**N1-Methyl-4-pyridone-5-carboxamide**

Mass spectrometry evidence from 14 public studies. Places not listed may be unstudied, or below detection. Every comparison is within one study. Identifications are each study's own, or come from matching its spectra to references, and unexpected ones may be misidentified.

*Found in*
- blood serum (Canis lupus familiaris) [2 studies]
- blood plasma (Homo sapiens) [2 studies]
- liver (Mus musculus) [2 studies]
- gastrocnemius muscle (Mus musculus) [2 studies]
- liver (Homo sapiens) [1 study]
- breast milk (Homo sapiens) [1 study]
- amniotic fluid (Homo sapiens) [1 study]
- blood plasma (Mus musculus) [1 study]
- brain (Rattus norvegicus) [1 study]
- dental plaque (microbial community with Homo sapiens) [1 study]

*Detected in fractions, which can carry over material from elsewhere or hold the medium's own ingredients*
- breast milk, fat fraction (Homo sapiens) [1 study]
- breast milk, skim fraction (Homo sapiens) [1 study]

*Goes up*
- gastrocnemius muscle of 4-month-old male C57BL/6J mice | 48 h fasting vs control | 2.3x (n=4)